# Homo sapiens UQCR11 Cytochrome b-c1 complex subunit 10 [O14957]

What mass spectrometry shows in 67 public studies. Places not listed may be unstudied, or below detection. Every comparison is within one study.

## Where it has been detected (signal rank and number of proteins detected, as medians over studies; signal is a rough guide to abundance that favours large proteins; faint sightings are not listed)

  NCI-H660 cells [rank 340 of 9500 (1 study)]
  left ventricle [rank 380 of 5600 (4 studies, 250 to 1700)]
  skeletal muscle [rank 590 of 2400 (9 studies, middle half 280 to 800)]
  OV231 cells [rank 1500 of 7200 (1 study)]
  heart [rank 1000 of 3100 (2 studies, 740 to 1300)]
  jejunal enterocytes [rank 1800 of 6200 (1 study)]
  LNCaP cells [rank 2100 of 7700 (2 studies, 640 to 3500)]
  prefrontal cortex [rank 910 of 1500 (1 study)]
  temporal cortex [rank 1900 of 5300 (1 study)]
  jejunal mucosa [rank 2000 of 6400 (1 study)]
  fibroblasts [rank 1800 of 4700 (2 studies)]
  primary hepatocytes [rank 1100 of 1600 (1 study)]
  hepatocytes [rank 1800 of 4800 (2 studies, 970 to 2700)]
  right atrium [rank 2000 of 5300 (1 study)]
  cerebral cortex [rank 2100 of 5600 (1 study)]
  PC-3 cells [rank 2600 of 7900 (2 studies, 1000 to 4200)]
  OV81.2 cells [rank 2500 of 7200 (1 study)]
  PEO1 cells [rank 2400 of 6300 (1 study)]
  liver [rank 2200 of 5400 (4 studies, 980 to 3300)]
  MRC-5 cells [rank 1800 of 3500 (1 study)]
  OVCAR-3 cells [rank 2700 of 7300 (1 study)]
  jejunal enteroids [rank 2600 of 6700 (1 study)]
  left atrium [rank 2400 of 5300 (1 study)]
  HEK293T cells [rank 3100 of 8500 (5 studies, 1600 to 5400)]
  bronchoalveolar lavage fluid [rank 2300 of 4600 (1 study)]
  MV4-11 cells [rank 3200 of 8100 (2 studies, 1700 to 4800)]
  iPS cells [rank 2300 of 3400 (1 study)]
  K562 cells [rank 3300 of 6900 (4 studies, 1800 to 4600)]
  heart left ventricle [rank 3100 of 5600 (2 studies, 840 to 5400)]
  AC16 cells [rank 3600 of 6500 (2 studies, 2800 to 4400)]
  MCF10A cells [rank 4300 of 8400 (2 studies, 4200 to 4400)]
  liver sinusoidal endothelial cells [rank 4000 of 6800 (1 study)]
  DLD-1 cells [rank 4700 of 9300 (2 studies, 3700 to 5800)]
  cultured cancer cells [rank 4800 of 8300 (1 study)]
  MDA-MB-231 cells [rank 4800 of 7800 (2 studies, 4000 to 5500)]
  enteroids [rank 4400 of 6300 (1 study)]

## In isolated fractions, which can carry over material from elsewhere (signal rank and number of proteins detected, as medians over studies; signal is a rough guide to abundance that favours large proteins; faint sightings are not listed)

  IMR-90 cells, soluble fraction [rank 1700 of 7100 (1 study)]

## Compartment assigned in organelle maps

  mitochondrion [Flp-In 293 cells, HEK293 cells]

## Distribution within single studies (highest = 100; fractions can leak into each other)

  adipocytes 100

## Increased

  osteogenic induction for 14 days vs growth medium (day 0), mock control cells, in human ASC/TERT1 adipose-derived mesenchymal stem cells carrying an empty vector: 2.3x (n=3)
  osteogenic induction for 14 days vs growth medium (day 0), control shRNA cells, in human ASC/TERT1 adipose-derived mesenchymal stem cells carrying a control shRNA vector: 3.9x (n=3)
  narciclasine (24 h) vs DMSO, in human HMC3 microglial cells: 3.1x (n=3)
  Torin2 (24 h) vs DMSO, in human HMC3 microglial cells: 2.4x (n=3)
  Inflachromene (5 days) vs untreated, in proliferative early-passage human IMR90 lung fibroblasts: 1.5x (n=3)
  cisplatin-resistant vs cisplatin-sensitive, in human MDA-MB-231 triple-negative breast cancer cells: quantified only in cisplatin resistant (n=3)
  day 59 duct-like organoids vs day 13 pancreatic progenitors, in pancreatic cells differentiated in vitro from human embryonic stem cell line HUES8: 2.2x (n=3)
  10 µM TBBPS vs DMSO (8 days), in in vitro differentiated human SGBS adipocytes: 1.8x (n=4)

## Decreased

  14 days of differentiation (PBS) vs undifferentiated, in human neural stem cells differentiated in culture for 14 days vs human neural stem cells in culture: 2x (n=3)
  day 4 of differentiation vs day 0 iPSCs, in human Ff-I01 iPSCs differentiated into hepatocyte-like cells in 2D culture: 2.8x (n=2)
  day 7 of differentiation vs day 0 iPSCs, in human Ff-I01 iPSCs differentiated into hepatocyte-like cells in 2D culture: 2.1x (n=3)
  day 9 of differentiation vs day 0 iPSCs, in human Ff-I01 iPSCs differentiated into hepatocyte-like cells in 2D culture: 2.2x (n=3)
  day 11 of differentiation vs day 0 iPSCs, in human Ff-I01 iPSCs differentiated into hepatocyte-like cells in 2D culture: 2x (n=3)
  compound T (48 h) vs DMSO, in human LNCaP cells: 2.4x (n=3)
  long-term estrogen-deprived (LTED) vs parental, both serum-starved and unstimulated, in human MCF7 breast cancer cells: 3x (n=3)
  10 µM TBBPA vs DMSO (4 days), in in vitro differentiated human SGBS adipocytes: 1.8x (n=4)
  10 µM TCBPA vs DMSO (4 days), in in vitro differentiated human SGBS adipocytes: 1.6x (n=4)

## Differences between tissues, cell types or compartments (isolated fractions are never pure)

  density fraction 4 (endo-lysosomal-enriched EVs) vs fraction 1 (plasma membrane-enriched EVs), in extracellular vesicles isolated by density gradient from postmortem brain tissue of individuals with Alzheimer's disease: 2x higher (n=8)
  density fraction 7 (mitochondria-enriched EVs) vs fraction 4 (endo-lysosomal-enriched EVs), in extracellular vesicles isolated by density gradient from postmortem brain tissue of individuals with Alzheimer's disease: 9.4x higher (n=8)
  density fraction 8 vs fraction 1, in extracellular vesicles isolated by density gradient from postmortem brain tissue of individuals with Alzheimer's disease: 23x higher (n=5)
  ductal organoids vs exocrine tissue, in Homo sapiens: quantified only in Ductal organoids (n=2)